AK2 (Adenylate kinase 2) in Plasmodium falciparum [Q8IB06]

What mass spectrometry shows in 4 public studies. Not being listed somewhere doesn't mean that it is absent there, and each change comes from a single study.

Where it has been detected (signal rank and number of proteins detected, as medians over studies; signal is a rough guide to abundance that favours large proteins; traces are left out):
- stage V gametocytes | #850 of 2300 (1 study)
- ookinetes | #700 of 1400 (1 study)
- cultured cells | #2000 of 4100 (1 study)
- gametocytes | #3000 of 4700 (1 study)

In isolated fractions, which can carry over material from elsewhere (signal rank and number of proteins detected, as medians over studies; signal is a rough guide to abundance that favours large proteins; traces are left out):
- gametocytes, 25-35% sucrose fraction | #390 of 1600 (1 study)

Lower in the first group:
- GD1 knockout vs wild type, day 5 [Plasmodium falciparum gametocytes in cultured human red blood cells]: 2.1x (n=5)
- DPL deletion vs wild type, day 6 [Plasmodium falciparum IGP2 gametocytes in cultured human red blood cells]: 1.7x (n=4)
- DPL deletion vs wild type, day 9 [Plasmodium falciparum IGP2 gametocytes in cultured human red blood cells]: 2.5x (n=4)
- DPL deletion vs wild type, day 12 [Plasmodium falciparum IGP2 gametocytes in cultured human red blood cells]: 2.8x (n=4)